## Dmel\CG9577 Delta(3,5)-Delta(2,4)-dienoyl-CoA isomerase, mitochondrial in Drosophila melanogaster

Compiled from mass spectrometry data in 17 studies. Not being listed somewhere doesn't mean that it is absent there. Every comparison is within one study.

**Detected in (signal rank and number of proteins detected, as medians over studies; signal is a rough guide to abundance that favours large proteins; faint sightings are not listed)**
flight muscle: rank 190 of 2200 (1 study)
larva: rank 360 of 5000 (1 study)
head: rank 360 of 4600 (2 studies, 210 to 520)
prepupa: rank 540 of 6900 (1 study)
testis: rank 630 of 5700 (1 study)
S2R+ cells: rank 600 of 4200 (1 study)
trachea: rank 290 of 700 (1 study)
S2 cells (Drosophila melanogaster with Cricket paralysis virus): rank 550 of 1400 (1 study)
S2 cells: rank 570 of 1400 (1 study)
midgut: rank 640 of 1400 (3 studies, 410 to 780)
embryo: rank 680 of 1600 (1 study)
male accessory gland: rank 720 of 1500 (1 study)
female reproductive tract: rank 1000 of 1700 (1 study)

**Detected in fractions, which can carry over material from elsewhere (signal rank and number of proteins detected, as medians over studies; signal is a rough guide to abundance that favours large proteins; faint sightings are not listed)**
S2 cells, lipid droplets: rank 200 of 4100 (1 study)
embryo, nucleus: rank 310 of 3600 (1 study)
Kc167 cells, nucleus: rank 480 of 3600 (1 study)

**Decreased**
salm knockdown vs wild type — indirect flight muscles of adult Drosophila melanogaster — 1.8-fold (n=2)
Fl(2)d knockdown vs lacZ control knockdown — Drosophila S2R+ cells — 1.5-fold (n=4)

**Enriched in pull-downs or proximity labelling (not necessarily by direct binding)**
anti-BRP immunoprecipitation vs IgG control — immunoprecipitates from synaptosome preparations of adult Drosophila melanogaster heads — 21-fold (n=4)

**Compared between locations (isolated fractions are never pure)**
jump muscle vs flight muscle — Drosophila melanogaster — 3-fold lower (n=2)